# PAPOLB – Poly(A) polymerase in Gallus gallus

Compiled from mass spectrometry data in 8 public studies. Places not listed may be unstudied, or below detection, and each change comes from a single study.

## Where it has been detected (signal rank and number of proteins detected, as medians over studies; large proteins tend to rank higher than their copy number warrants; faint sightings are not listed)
bursa of Fabricius (Gallus gallus with Reticuloendotheliosis virus) [rank 560 of 5600 (1 study)]
DT40 cells [rank 1200 of 4100 (1 study)]
midbrain [rank 1500 of 5800 (1 study)]
chondrogenic micromass culture [rank 1700 of 5900 (1 study)]
liver [rank 3500 of 5300 (1 study)]
brain [rank 3900 of 6300 (1 study)]

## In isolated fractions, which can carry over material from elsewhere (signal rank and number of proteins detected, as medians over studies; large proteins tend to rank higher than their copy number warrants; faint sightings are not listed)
DT40 cells, chromatin [rank 1300 of 5700 (1 study)]

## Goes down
day 15 vs day 1 of chondrogenic culture — chondrogenic micromass cultures from chicken embryonic limb bud chondroprogenitor cells — 2.9x (n=3)
day 6 vs day 1 of chondrogenic culture — chondrogenic micromass cultures from chicken embryonic limb bud chondroprogenitor cells — 1.7x (n=3)

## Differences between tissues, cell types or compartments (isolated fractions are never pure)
migrasomes (collagen) vs cell body — Gallus gallus embryo cells — 1.9x lower (n=3)
migrasomes (trypsin) vs cell body — Gallus gallus embryo cells — 1.9x lower (n=2)

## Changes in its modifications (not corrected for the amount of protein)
T635+S637 phosphorylation (A0A1D5P5T8): diapause (cold storage at 16 °C for about a week) vs fresh — chicken embryos (blastoderm) — 1.5x lower (n=3)
T635+S637 phosphorylation (A0A1D5P5T8): 4 h incubation at 37.8 °C vs diapause — chicken embryos (blastoderm) — 2.3x higher (n=3)